## Human serum proteome after depletion of abundant proteins in COVID-19 patients across disease severities (rows 1–309 of 619)

Serum was collected from COVID-19 patients without selected comorbidities, ranging from asymptomatic to critically ill. The samples were heat-inactivated, the most abundant serum proteins were removed under denaturing conditions, and the remainder was digested and measured by data-independent acquisition. All severity groups are pooled here, so the list describes the serum of infected patients in general rather than any one stage of disease.

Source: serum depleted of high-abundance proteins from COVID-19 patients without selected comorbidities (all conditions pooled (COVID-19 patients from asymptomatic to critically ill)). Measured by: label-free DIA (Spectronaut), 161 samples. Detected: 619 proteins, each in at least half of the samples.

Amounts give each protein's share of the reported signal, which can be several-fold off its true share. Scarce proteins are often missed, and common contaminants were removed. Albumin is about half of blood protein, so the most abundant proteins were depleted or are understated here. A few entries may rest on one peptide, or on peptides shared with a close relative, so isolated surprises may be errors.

| rank | symbol | accession | protein name | amount (ppm) | found in |
| --- | --- | --- | --- | --- | --- |
| 1 | APOA1 | P02647 | Apolipoprotein A-I | 200000 | 161/161 |
| 2 | APOA2 | P02652 | Apolipoprotein A-II | 84000 | 161/161 |
| 3 | APOC4-APOC2 | APOC4-APOC2 |  | 49000 | 161/161 |
| 4 | APOC3 | P02656 | Apolipoprotein C-III | 48000 | 161/161 |
| 5 | DKFZp686G11190 | DKFZp686G11190 | Uncharacterized protein DKFZp686G11190 | 43000 | 161/161 |
| 6 | SAA2-SAA4 | SAA2-SAA4 |  | 41000 | 161/161 |
| 7 | AHSG | P02765 | Alpha-2-HS-glycoprotein | 35000 | 161/161 |
| 8 | IGK@ | IGK@ |  | 28000 | 161/161 |
| 9 | APOC1 | P02654 | Apolipoprotein C-I | 27000 | 161/161 |
| 10 | TTR | P02766 | Transthyretin | 25000 | 161/161 |
| 11 | HBB | P68871 | Hemoglobin subunit beta | 16000 | 161/161 |
| 12 | APCS | P02743 | Serum amyloid P-component | 9500 | 161/161 |
| 13 | VTN | P04004 | Vitronectin | 9500 | 161/161 |
| 14 | IGHG2 | P01859 | Immunoglobulin heavy constant gamma 2 | 7600 | 161/161 |
| 15 | HBA2 | HBA2 |  | 5500 | 161/161 |
| 16 | APOE | P02649 | Apolipoprotein E | 5500 | 161/161 |
| 17 | DKFZp781M0386 | DKFZp781M0386 | Uncharacterized protein DKFZp781M0386 | 5100 | 161/161 |
| 18 | HP | P00738 | Haptoglobin | 4900 | 161/161 |
| 19 | PPBP | P02775 | Platelet basic protein | 4900 | 161/161 |
| 20 | IGL@ | IGL@ |  | 4900 | 161/161 |
| 21 | SERPINA1 | P01009 | Alpha-1-antitrypsin | 3900 | 161/161 |
| 22 | PON1 | P27169 | Serum paraoxonase/arylesterase 1 | 3300 | 161/161 |
| 23 | HBA1 | P69905 | Hemoglobin subunit alpha | 3200 | 161/161 |
| 24 | APOD | P05090 | Apolipoprotein D | 2900 | 161/161 |
| 25 | C3 | P01024 | Complement C3 | 2400 | 161/161 |
| 26 | C1QC | P02747 | Complement C1q subcomponent subunit C | 2300 | 161/161 |
| 27 | HPX | P02790 | Hemopexin | 2100 | 161/161 |
| 28 | FGA | P02671 | Fibrinogen alpha chain | 2000 | 161/161 |
| 29 | GPX3 | P22352 | Glutathione peroxidase 3 | 1800 | 161/161 |
| 30 | CLU | P10909 | Clusterin | 1700 | 161/161 |
| 31 | SERPING1 | P05155 | Plasma protease C1 inhibitor | 1700 | 161/161 |
| 32 | C8G | P07360 | Complement component C8 gamma chain | 1500 | 161/161 |
| 33 | FGB | P02675 | Fibrinogen beta chain | 1500 | 161/161 |
| 34 | APOA4 | P06727 | Apolipoprotein A-IV | 1300 | 161/161 |
| 35 | V-kappa-1 | V-kappa-1 |  | 1300 | 161/161 |
| 36 | CFI | P05156 | Complement factor I | 1200 | 161/161 |
| 37 | HBD | P02042 | Hemoglobin subunit delta | 1200 | 161/161 |
| 38 | ALB | P02768 | Albumin | 1200 | 161/161 |
| 39 | JCHAIN | P01591 | Immunoglobulin J chain | 1200 | 161/161 |
| 40 | SERPINC1 | P01008 | Antithrombin-III | 1100 | 161/161 |
| 41 | APOC4 | P55056 | Apolipoprotein C-IV | 840 | 161/161 |
| 42 | SERPINF2 | P08697 | Alpha-2-antiplasmin | 810 | 161/161 |
| 43 | SERPINA3 | P01011 | Alpha-1-antichymotrypsin | 770 | 161/161 |
| 44 | AAT | AAT |  | 750 | 161/161 |
| 45 | LCAT | P04180 | Phosphatidylcholine-sterol acyltransferase | 720 | 161/161 |
| 46 | A2M | P01023 | Alpha-2-macroglobulin | 710 | 161/161 |
| 47 | C4A | P0C0L4 | Complement C4-A | 710 | 161/161 |
| 48 | APOM | O95445 | Apolipoprotein M | 700 | 161/161 |
| 49 | ZBED1 | O96006 | E3 SUMO-protein ligase ZBED1 | 680 | 161/161 |
| 50 | FGG | P02679 | Fibrinogen gamma chain | 650 | 161/161 |
| 51 | CP | P00450 | Ceruloplasmin | 640 | 161/161 |
| 52 | C1QB | P02746 | Complement C1q subcomponent subunit B | 630 | 161/161 |
| 53 | HPR | P00739 | Haptoglobin-related protein | 630 | 161/161 |
| 54 | F2 | P00734 | Prothrombin | 620 | 161/161 |
| 55 | SAA1 | P0DJI8 | Serum amyloid A-1 protein | 600 | 161/161 |
| 56 | AGT | P01019 | Angiotensinogen | 480 | 161/161 |
| 57 | VH87-2 | VH87-2 |  | 470 | 161/161 |
| 58 | SERPINA6 | P08185 | Corticosteroid-binding globulin | 450 | 161/161 |
| 59 | PRG4 | Q92954 | Proteoglycan 4 | 430 | 161/161 |
| 60 | TMSB4X | P62328 | Thymosin beta-4 | 410 | 161/161 |
| 61 | ORM2 | P19652 | Alpha-1-acid glycoprotein 2 | 390 | 161/161 |
| 62 | ORM1 | P02763 | Alpha-1-acid glycoprotein 1 | 380 | 161/161 |
| 63 | GSN | P06396 | Gelsolin | 310 | 161/161 |
| 64 | AMBP | P02760 | Protein AMBP | 310 | 161/161 |
| 65 | CPN1 | P15169 | Carboxypeptidase N catalytic chain | 300 | 161/161 |
| 66 | DKFZp686M24218 | DKFZp686M24218 | Uncharacterized protein DKFZp686M24218 | 290 | 161/161 |
| 67 | APOL1 | O14791 | Apolipoprotein L1 | 280 | 161/161 |
| 68 | TCEAL4 | Q96EI5 | Transcription elongation factor A protein-like 4 | 270 | 161/161 |
| 69 | PF4V1 | P10720 | Platelet factor 4 variant | 260 | 161/161 |
| 70 | SERPINA4 | P29622 | Kallistatin | 260 | 161/161 |
| 71 | SERPIND1 | P05546 | Heparin cofactor 2 | 260 | 161/161 |
| 72 | SERPINF1 | P36955 | Pigment epithelium-derived factor | 250 | 161/161 |
| 73 | B2M | P61769 | Beta-2-microglobulin | 250 | 161/161 |
| 74 | CPB2 | Q96IY4 | Carboxypeptidase B2 | 240 | 161/161 |
| 75 | HEL-S-51 | HEL-S-51 |  | 240 | 161/161 |
| 76 | SIGLEC16 | A6NMB1 | Sialic acid-binding Ig-like lectin 16 | 240 | 161/161 |
| 77 | CTTNBP2 | Q8WZ74 | Cortactin-binding protein 2 | 230 | 161/161 |
| 78 | IGFALS | P35858 | Insulin-like growth factor-binding protein complex acid labile subunit | 230 | 161/161 |
| 79 | LRG1 | P02750 | Leucine-rich alpha-2-glycoprotein | 230 | 161/161 |
| 80 | STXBP5 | Q5T5C0 | Syntaxin-binding protein 5 | 220 | 161/161 |
| 81 | ITIH4 | Q14624 | Inter-alpha-trypsin inhibitor heavy chain H4 | 220 | 161/161 |
| 82 | CLEC3B | P05452 | Tetranectin | 210 | 161/161 |
| 83 | MGP | P08493 | Matrix Gla protein | 210 | 161/161 |
| 84 | IGHM | P01871 | Immunoglobulin heavy constant mu | 210 | 161/161 |
| 85 | HRG | P04196 | Histidine-rich glycoprotein | 190 | 161/161 |
| 86 | AZGP1 | P25311 | Zinc-alpha-2-glycoprotein | 190 | 161/161 |
| 87 | C5 | P01031 | Complement C5 | 190 | 161/161 |
| 88 | ITIH2 | P19823 | Inter-alpha-trypsin inhibitor heavy chain H2 | 180 | 161/161 |
| 89 | IGLV8-61 | A0A075B6I0 | Immunoglobulin lambda variable 8-61 | 180 | 161/161 |
| 90 | PGLYRP2 | Q96PD5 | N-acetylmuramoyl-L-alanine amidase | 180 | 161/161 |
| 91 | APOB | P04114 | Apolipoprotein B-100 | 170 | 161/161 |
| 92 | C4B | P0C0L5 | Complement C4-B | 160 | 161/161 |
| 93 | LYZ | P61626 | Lysozyme C | 160 | 161/161 |
| 94 | ACTB | P60709 | Actin, cytoplasmic 1 | 150 | 161/161 |
| 95 | DEFA1B | DEFA1B |  | 140 | 161/161 |
| 96 | HEL-213 | HEL-213 | Epididymis luminal protein 213 | 140 | 161/161 |
| 97 | MASP2 | O00187 | Mannan-binding lectin serine protease 2 | 140 | 161/161 |
| 98 | IGKV1-37 | A0A075B6S9 | Probable non-functional immunoglobulinn kappa variable 1-37 | 140 | 161/161 |
| 99 | S100A9 | P06702 | Protein S100-A9 | 130 | 161/161 |
| 100 | RBP4 | P02753 | Retinol-binding protein 4 | 120 | 161/161 |
| 101 | HAUS1 | Q96CS2 | HAUS augmin-like complex subunit 1 | 110 | 161/161 |
| 102 | S100A6 | P06703 | Protein S100-A6 | 110 | 161/161 |
| 103 | SELENOF | O60613 | Selenoprotein F | 110 | 161/161 |
| 104 | AFM | P43652 | Afamin | 97 | 161/161 |
| 105 | IGLV7-43 | P04211 | Immunoglobulin lambda variable 7-43 | 94 | 161/161 |
| 106 | ITIH1 | P19827 | Inter-alpha-trypsin inhibitor heavy chain H1 | 93 | 161/161 |
| 107 | PF4 | P02776 | Platelet factor 4 | 91 | 161/161 |
| 108 | HBG1 | P69891 | Hemoglobin subunit gamma-1 | 87 | 161/161 |
| 109 | IGHV3-7 | P01780 | Immunoglobulin heavy variable 3-7 | 86 | 161/161 |
| 110 | CST3 | P01034 | Cystatin-C | 85 | 161/161 |
| 111 | APOH | P02749 | Beta-2-glycoprotein 1 | 85 | 161/161 |
| 112 | ACTN3 | Q08043 | Alpha-actinin-3 | 83 | 161/161 |
| 113 | FCN3 | O75636 | Ficolin-3 | 78 | 161/161 |
| 114 | A1BG | P04217 | Alpha-1B-glycoprotein | 75 | 161/161 |
| 115 | IGKV3-7 | A0A075B6H7 | Probable non-functional immunoglobulin kappa variable 3-7 | 75 | 161/161 |
| 116 | IGKV1-16 | P04430 | Immunoglobulin kappa variable 1-16 | 69 | 161/161 |
| 117 | PRDX1 | Q06830 | Peroxiredoxin-1 | 69 | 161/161 |
| 118 | IGHV3-20 | A0A0C4DH32 | Immunoglobulin heavy variable 3-20 | 69 | 161/161 |
| 119 | PFN1 | P07737 | Profilin-1 | 68 | 161/161 |
| 120 | TXLNB | Q8N3L3 | Beta-taxilin | 64 | 161/161 |
| 121 | V2-15 | V2-15 |  | 63 | 161/161 |
| 122 | VK3 | VK3 |  | 62 | 161/161 |
| 123 | S100A8 | P05109 | Protein S100-A8 | 62 | 161/161 |
| 124 | IGLV2-18 | A0A075B6J9 | Immunoglobulin lambda variable 2-18 | 60 | 161/161 |
| 125 | SERPINA7 | P05543 | Thyroxine-binding globulin | 59 | 161/161 |
| 126 | IGKV2D-24 | A0A075B6R9 | Probable non-functional immunoglobulin kappa variable 2D-24 | 56 | 161/161 |
| 127 | SERPINA5 | P05154 | Plasma serine protease inhibitor | 55 | 161/161 |
| 128 | KCNN3 | Q9UGI6 | Small conductance calcium-activated potassium channel protein 3 | 52 | 161/161 |
| 129 | IGF2 | P01344 | Insulin-like growth factor 2 | 51 | 161/161 |
| 130 | ENPP2 | Q13822 | Autotaxin | 51 | 161/161 |
| 131 | C1QA | P02745 | Complement C1q subcomponent subunit A | 47 | 161/161 |
| 132 | KLKB1 | P03952 | Plasma kallikrein | 46 | 161/161 |
| 133 | LUM | P51884 | Lumican | 46 | 161/161 |
| 134 | MAN1A1 | P33908 | Mannosyl-oligosaccharide 1,2-alpha-mannosidase IA | 42 | 161/161 |
| 135 | APOF | Q13790 | Apolipoprotein F | 42 | 161/161 |
| 136 | WASHC2A | Q641Q2 | WASH complex subunit 2A | 41 | 161/161 |
| 137 | UBB | P0CG47 | Polyubiquitin-B | 40 | 161/161 |
| 138 | HBD/HBB | HBD/HBB |  | 38 | 161/161 |
| 139 | CAVIN2 | O95810 | Caveolae-associated protein 2 | 37 | 161/161 |
| 140 | IGHV4-39 | P01824 | Immunoglobulin heavy variable 4-39 | 36 | 161/161 |
| 141 | C12orf39 | C12orf39 |  | 35 | 161/161 |
| 142 | IGLV9-49 | A0A0B4J1Y8 | Immunoglobulin lambda variable 9-49 | 35 | 161/161 |
| 143 | APMAP | Q9HDC9 | Adipocyte plasma membrane-associated protein | 34 | 161/161 |
| 144 | C9 | P02748 | Complement component C9 | 34 | 161/161 |
| 145 | CFHR2 | P36980 | Complement factor H-related protein 2 | 33 | 161/161 |
| 146 | DKFZp686N02209 | DKFZp686N02209 | Uncharacterized protein DKFZp686N02209 | 32 | 161/161 |
| 147 | GSTO1 | P78417 | Glutathione S-transferase omega-1 | 31 | 161/161 |
| 148 | HABP2 | Q14520 | Factor VII-activating protease | 31 | 161/161 |
| 149 | FETUB | Q9UGM5 | Fetuin-B | 31 | 161/161 |
| 150 | BTD | P43251 | Biotinidase | 30 | 161/161 |
| 151 | F5-20 | F5-20 |  | 29 | 161/161 |
| 152 | GC | P02774 | Vitamin D-binding protein | 29 | 161/161 |
| 153 | PRDX2 | P32119 | Peroxiredoxin-2 | 28 | 161/161 |
| 154 | OR14A2 | Q96R54 | Olfactory receptor 14A2 | 28 | 161/161 |
| 155 | TTC7A | Q9ULT0 | Tetratricopeptide repeat protein 7A | 28 | 161/161 |
| 156 | CRP | P02741 | C-reactive protein | 28 | 161/161 |
| 157 | IGKV2-29 | A2NJV5 | Immunoglobulin kappa variable 2-29 | 27 | 161/161 |
| 158 | CFD | P00746 | Complement factor D | 27 | 161/161 |
| 159 | PLG | P00747 | Plasminogen | 27 | 161/161 |
| 160 | SH3BGRL3 | Q9H299 | SH3 domain-binding glutamic acid-rich-like protein 3 | 27 | 161/161 |
| 161 | LCP1 | P13796 | Plastin-2 | 26 | 161/161 |
| 162 | PPIA | P62937 | Peptidyl-prolyl cis-trans isomerase A | 25 | 161/161 |
| 163 | ADIPOQ | Q15848 | Adiponectin | 25 | 161/161 |
| 164 | GGH | Q92820 | Gamma-glutamyl hydrolase | 25 | 161/161 |
| 165 | FUCA1 | P04066 | Tissue alpha-L-fucosidase | 25 | 161/161 |
| 166 | IgH | IgH |  | 25 | 161/161 |
| 167 | DHX29 | Q7Z478 | ATP-dependent RNA helicase DHX29 | 25 | 161/161 |
| 168 | BCHE | P06276 | Cholinesterase | 24 | 161/161 |
| 169 | GPLD1 | P80108 | Phosphatidylinositol-glycan-specific phospholipase D | 24 | 161/161 |
| 170 | C3orf85 | A0A1B0GTC6 | Uncharacterized protein C3orf85 | 24 | 161/161 |
| 171 | S100A4 | P26447 | Protein S100-A4 | 23 | 161/161 |
| 172 | IGKV1D-13 | A0A0B4J2D9 | Immunoglobulin kappa variable 1D-13 | 22 | 161/161 |
| 173 | LBP | P18428 | Lipopolysaccharide-binding protein | 22 | 161/161 |
| 174 | IGHV3-38 | A0A0C4DH36 | Probable non-functional immunoglobulin heavy variable 3-38 | 22 | 161/161 |
| 175 | PRDX6 | P30041 | Peroxiredoxin-6 | 22 | 161/161 |
| 176 | LDHB | P07195 | L-lactate dehydrogenase B chain | 22 | 161/161 |
| 177 | C1S | P09871 | Complement C1s subcomponent | 22 | 161/161 |
| 178 | RAB6B | Q9NRW1 | Ras-related protein Rab-6B | 21 | 161/161 |
| 179 | PON3 | Q15166 | Serum paraoxonase/lactonase 3 | 21 | 161/161 |
| 180 | VH3 | VH3 |  | 21 | 161/161 |
| 181 | MYH14 | Q7Z406 | Myosin-14 | 20 | 161/161 |
| 182 | IGKV2D-30 | A0A075B6S6 | Immunoglobulin kappa variable 2D-30 | 20 | 161/161 |
| 183 | IGKV1D-8 | A0A087WSZ0 | Immunoglobulin kappa variable 1D-8 | 20 | 161/161 |
| 184 | ZYX | Q15942 | Zyxin | 20 | 161/161 |
| 185 | IGLV3-19 | P01714 | Immunoglobulin lambda variable 3-19 | 20 | 161/161 |
| 186 | HBG2 | P69892 | Hemoglobin subunit gamma-2 | 19 | 161/161 |
| 187 | F10 | P00742 | Coagulation factor X | 19 | 161/161 |
| 188 | F7 | P08709 | Coagulation factor VII | 19 | 161/161 |
| 189 | CD14 | P08571 | Monocyte differentiation antigen CD14 | 18 | 161/161 |
| 190 | PTGDS | P41222 | Prostaglandin-H2 D-isomerase | 18 | 161/161 |
| 191 | TAGLN2 | P37802 | Transgelin-2 | 18 | 161/161 |
| 192 | V2-19 | V2-19 |  | 18 | 161/161 |
| 193 | TF | P02787 | Serotransferrin | 18 | 161/161 |
| 194 | THBS1 | P07996 | Thrombospondin-1 | 17 | 161/161 |
| 195 | CPN2 | P22792 | Carboxypeptidase N subunit 2 | 16 | 161/161 |
| 196 | FBLN1 | P23142 | Fibulin-1 | 15 | 161/161 |
| 197 | DKFZp686M08189 | DKFZp686M08189 | Uncharacterized protein DKFZp686M08189 | 14 | 161/161 |
| 198 | IGFBP3 | P17936 | Insulin-like growth factor-binding protein 3 | 14 | 161/161 |
| 199 | PCYOX1 | Q9UHG3 | Prenylcysteine oxidase 1 | 14 | 161/161 |
| 200 | VKA17 | VKA17 |  | 14 | 161/161 |
| 201 | TUBB | P07437 | Tubulin beta chain | 13 | 161/161 |
| 202 | ADH1A | P07327 | Alcohol dehydrogenase 1A | 13 | 161/161 |
| 203 | COPB1 | P53618 | Coatomer subunit beta | 13 | 161/161 |
| 204 | IGHV1-69D | A0A0B4J2H0 | Immunoglobulin heavy variable 1-69D | 13 | 161/161 |
| 205 | IGH@ | IGH@ |  | 13 | 161/161 |
| 206 | STAT3 | P40763 | Signal transducer and activator of transcription 3 | 13 | 161/161 |
| 207 | RAP1B | P61224 | Ras-related protein Rap-1b | 13 | 161/161 |
| 208 | LIMS1 | P48059 | LIM and senescent cell antigen-like-containing domain protein 1 | 13 | 161/161 |
| 209 | TUBB1 | Q9H4B7 | Tubulin beta-1 chain | 12 | 161/161 |
| 210 | KRTDAP | P60985 | Keratinocyte differentiation-associated protein | 12 | 161/161 |
| 211 | DKFZp686H20196 | DKFZp686H20196 | Uncharacterized protein DKFZp686H20196 | 12 | 161/161 |
| 212 | DKFZp686I04196 | DKFZp686I04196 | Uncharacterized protein DKFZp686I04196 | 12 | 161/161 |
| 213 | IGKV6D-21 | A0A0A0MT36 | Immunoglobulin kappa variable 6D-21 | 12 | 161/161 |
| 214 | CSF1 | P09603 | Macrophage colony-stimulating factor 1 | 11 | 161/161 |
| 215 | LDHA | P00338 | L-lactate dehydrogenase A chain | 11 | 161/161 |
| 216 | ERVW-1 | Q9UQF0 | Syncytin-1 | 11 | 161/161 |
| 217 | SHBG | P04278 | Sex hormone-binding globulin | 11 | 161/161 |
| 218 | H4C13 | H4C13 |  | 11 | 161/161 |
| 219 | HPSE | Q9Y251 | Heparanase | 11 | 161/161 |
| 220 | HEL-214 | HEL-214 | Epididymis luminal protein 214 | 11 | 161/161 |
| 221 | FCN2 | Q15485 | Ficolin-2 | 11 | 161/161 |
| 222 | PDGFA | P04085 | Platelet-derived growth factor subunit A | 10 | 161/161 |
| 223 | GRK6 | P43250 | G protein-coupled receptor kinase 6 | 10 | 161/161 |
| 224 | MBL2 | P11226 | Mannose-binding protein C | 9.9 | 161/161 |
| 225 | TUBA1B | P68363 | Tubulin alpha-1B chain | 9.9 | 161/161 |
| 226 | MIF | P14174 | Macrophage migration inhibitory factor | 9.8 | 161/161 |
| 227 | MMP14 | P50281 | Matrix metalloproteinase-14 | 9.7 | 161/161 |
| 228 | PCSK9 | Q8NBP7 | Proprotein convertase subtilisin/kexin type 9 | 9.6 | 161/161 |
| 229 | VCP | P55072 | Transitional endoplasmic reticulum ATPase | 9.6 | 161/161 |
| 230 | PROC | P04070 | Vitamin K-dependent protein C | 9.4 | 161/161 |
| 231 | CD5L | O43866 | CD5 antigen-like | 9.4 | 161/161 |
| 232 | V4-2 | V4-2 |  | 9.4 | 161/161 |
| 233 | C8B | P07358 | Complement component C8 beta chain | 9.3 | 161/161 |
| 234 | ANG | P03950 | Angiogenin | 9.3 | 161/161 |
| 235 | F12 | P00748 | Coagulation factor XII | 9.2 | 161/161 |
| 236 | BAZ1B | Q9UIG0 | Tyrosine-protein kinase BAZ1B | 9.2 | 161/161 |
| 237 | IGLC7 | A0M8Q6 | Immunoglobulin lambda constant 7 | 8.9 | 161/161 |
| 238 | HMFT1766 | HMFT1766 | Leucine-rich alpha-2-glycoprotein | 8.9 | 161/161 |
| 239 | COL18A1 | P39060 | Collagen alpha-1(XVIII) chain | 8.7 | 161/161 |
| 240 | GLIPR2 | Q9H4G4 | Golgi-associated plant pathogenesis-related protein 1 | 8.5 | 161/161 |
| 241 | ATP6 | ATP6 |  | 8.1 | 161/161 |
| 242 | COMP | P49747 | Cartilage oligomeric matrix protein | 8.1 | 161/161 |
| 243 | FERMT3 | Q86UX7 | Fermitin family homolog 3 | 8 | 161/161 |
| 244 | IGKV2-40 | A0A087WW87 | Immunoglobulin kappa variable 2-40 | 8 | 161/161 |
| 245 | SH3BGRL | O75368 | Adapter SH3BGRL | 7.9 | 161/161 |
| 246 | APOC2 | P02655 | Apolipoprotein C-II | 7.7 | 161/161 |
| 247 | PLA2G7 | Q13093 | Platelet-activating factor acetylhydrolase | 7.7 | 161/161 |
| 248 | F13A1 | P00488 | Coagulation factor XIII A chain | 7.6 | 161/161 |
| 249 | CALM1 | P0DP23 | Calmodulin-1 | 7.6 | 161/161 |
| 250 | TMEM40 | Q8WWA1 | Transmembrane protein 40 | 7.6 | 161/161 |
| 251 | CAMP | P49913 | Cathelicidin antimicrobial peptide | 7.4 | 161/161 |
| 252 | EXTL2 | Q9UBQ6 | Exostosin-like 2 | 7.4 | 161/161 |
| 253 | FKBP1A | P62942 | Peptidyl-prolyl cis-trans isomerase FKBP1A | 7.4 | 161/161 |
| 254 | DDT | P30046 | D-dopachrome decarboxylase | 7.4 | 161/161 |
| 255 | U43 | U43 |  | 7.3 | 161/161 |
| 256 | YWHAZ | P63104 | 14-3-3 protein zeta/delta | 7.3 | 161/161 |
| 257 | AHSP | Q9NZD4 | Alpha-hemoglobin-stabilizing protein | 7.2 | 161/161 |
| 258 | SUMO4 | Q6EEV6 | Small ubiquitin-related modifier 4 | 7.2 | 161/161 |
| 259 | SAA2 | P0DJI9 | Serum amyloid A-2 protein | 7.1 | 161/161 |
| 260 | DKFZp686K03196 | DKFZp686K03196 | Ig-like domain-containing protein | 6.9 | 161/161 |
| 261 | ST3GAL6 | Q9Y274 | Type 2 lactosamine alpha-2,3-sialyltransferase | 6.9 | 161/161 |
| 262 | IGKV1D-16 | P01601 | Immunoglobulin kappa variable 1D-16 | 6.9 | 161/161 |
| 263 | SCG2 | P13521 | Secretogranin-2 | 6.9 | 161/161 |
| 264 | V-kappa-3 | V-kappa-3 |  | 6.8 | 161/161 |
| 265 | CRISP3 | P54108 | Cysteine-rich secretory protein 3 | 6.6 | 161/161 |
| 266 | C1RL | Q9NZP8 | Complement C1r subcomponent-like protein | 6.6 | 161/161 |
| 267 | DBI | P07108 | Acyl-CoA-binding protein | 6.5 | 161/161 |
| 268 | TUBA4A | P68366 | Tubulin alpha-4A chain | 6.5 | 161/161 |
| 269 | PSAP | P07602 | Prosaposin | 6.5 | 161/161 |
| 270 | CDK5RAP2 | Q96SN8 | CDK5 regulatory subunit-associated protein 2 | 6.4 | 161/161 |
| 271 | CORO1A | P31146 | Coronin-1A | 6.2 | 161/161 |
| 272 | C8A | P07357 | Complement component C8 alpha chain | 5.9 | 161/161 |
| 273 | ASAP2 | O43150 | Arf-GAP with SH3 domain, ANK repeat and PH domain-containing protein 2 | 5.9 | 161/161 |
| 274 | SPTA1 | P02549 | Spectrin alpha chain, erythrocytic 1 | 5.9 | 161/161 |
| 275 | IGLV3-1 | P01715 | Immunoglobulin lambda variable 3-1 | 5.8 | 161/161 |
| 276 | CCL14 | Q16627 | C-C motif chemokine 14 | 5.8 | 161/161 |
| 277 | SPP2 | Q13103 | Secreted phosphoprotein 24 | 5.6 | 161/161 |
| 278 | SPINK5 | Q9NQ38 | Serine protease inhibitor Kazal-type 5 | 5.5 | 161/161 |
| 279 | SELENOP | P49908 | Selenoprotein P | 5.5 | 161/161 |
| 280 | MAPK10 | P53779 | Mitogen-activated protein kinase 10 | 5.5 | 161/161 |
| 281 | IGFBP5 | P24593 | Insulin-like growth factor-binding protein 5 | 5.4 | 161/161 |
| 282 | C1R | P00736 | Complement C1r subcomponent | 5.3 | 161/161 |
| 283 | TREML1 | Q86YW5 | Trem-like transcript 1 protein | 5.2 | 161/161 |
| 284 | S100P | P25815 | Protein S100-P | 5.1 | 161/161 |
| 285 | VASP | P50552 | Vasodilator-stimulated phosphoprotein | 5.1 | 161/161 |
| 286 | DKFZp686C15213 | DKFZp686C15213 | Uncharacterized protein DKFZp686C15213 | 5.1 | 161/161 |
| 287 | RARRES2 | Q99969 | Retinoic acid receptor responder protein 2 | 5.1 | 161/161 |
| 288 | TPM4 | P67936 | Tropomyosin alpha-4 chain | 5 | 161/161 |
| 289 | SERPINA11 | Q86U17 | Serpin A11 | 4.8 | 161/161 |
| 290 | QSOX1 | O00391 | Sulfhydryl oxidase 1 | 4.7 | 161/161 |
| 291 | IGHV1-2 | P23083 | Immunoglobulin heavy variable 1-2 | 4.6 | 161/161 |
| 292 | IGKV6-21 | A0A0C4DH24 | Immunoglobulin kappa variable 6-21 | 4.6 | 161/161 |
| 293 | SNCA | P37840 | Alpha-synuclein | 4.5 | 161/161 |
| 294 | ITIH3 | Q06033 | Inter-alpha-trypsin inhibitor heavy chain H3 | 4.4 | 161/161 |
| 295 | IGHV1-46 | P01743 | Immunoglobulin heavy variable 1-46 | 4.3 | 161/161 |
| 296 | SULF2 | Q8IWU5 | Extracellular sulfatase Sulf-2 | 4.2 | 161/161 |
| 297 | PLTP | P55058 | Phospholipid transfer protein | 4.2 | 161/161 |
| 298 | LRMP | LRMP |  | 4.1 | 161/161 |
| 299 | IGHV3-13 | P01766 | Immunoglobulin heavy variable 3-13 | 4.1 | 161/161 |
| 300 | IGHV2-26 | A0A0B4J1V2 | Immunoglobulin heavy variable 2-26 | 4.1 | 161/161 |
| 301 | ANK1 | P16157 | Ankyrin-1 | 4 | 161/161 |
| 302 | IGHV2-5 | P01817 | Immunoglobulin heavy variable 2-5 | 4 | 161/161 |
| 303 | RNASE4 | P34096 | Ribonuclease 4 | 4 | 161/161 |
| 304 | ACTA2 | P62736 | Actin, aortic smooth muscle | 3.9 | 161/161 |
| 305 | FGL1 | Q08830 | Fibrinogen-like protein 1 | 3.9 | 161/161 |
| 306 | LAMA3 | Q16787 | Laminin subunit alpha-3 | 3.9 | 160/161 |
| 307 | LGALS1 | P09382 | Galectin-1 | 3.8 | 161/161 |
| 308 | IGHV3-72 | A0A0B4J1Y9 | Immunoglobulin heavy variable 3-72 | 3.8 | 161/161 |
| 309 | IHH | Q14623 | Indian hedgehog protein | 3.7 | 161/161 |

Apolipoproteins of high-density lipoprotein (APOA1, APOA2, APOC3, APOC1) lead the list, along with transthyretin and alpha-2-HS-glycoprotein, while albumin ranks low because the depletion step removes most of it. Serum amyloid A, an acute-phase protein that rises during infection, is also near the top. Hemoglobin chains and platelet basic protein likely reflect some hemolysis and platelet release during clotting and handling.